Title: argA (Amino-acid acetyltransferase) in Pseudomonas aeruginosa

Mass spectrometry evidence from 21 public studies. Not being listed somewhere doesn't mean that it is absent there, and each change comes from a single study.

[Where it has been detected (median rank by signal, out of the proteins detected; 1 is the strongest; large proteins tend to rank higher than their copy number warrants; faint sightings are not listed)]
cultured cells (Pseudomonas aeruginosa with Pseudomonas phage phiKZ): #800 of 3000 (2 studies, 740 to 860)
cultured cells (Pseudomonas aeruginosa with Pseudomonas phage WCHPA-P1): #940 of 3400 (1 study)
cultured cells: #1000 of 2800 (17 studies, middle half 670 to 1200)
intracellular in epithelial cells (Pseudomonas aeruginosa with Homo sapiens): #2600 of 4200 (1 study)

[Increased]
10 µM calprotectin vs untreated — Pseudomonas aeruginosa PA14 cells grown in metal-replete chemically defined medium — 1.9× (n=5)
3 h vs 1 h of growth — Pseudomonas aeruginosa PA14 liquid cultures — 1.8× (n=4)
10 h vs 1 h of growth — Pseudomonas aeruginosa PA14 liquid cultures — 1.5× (n=4)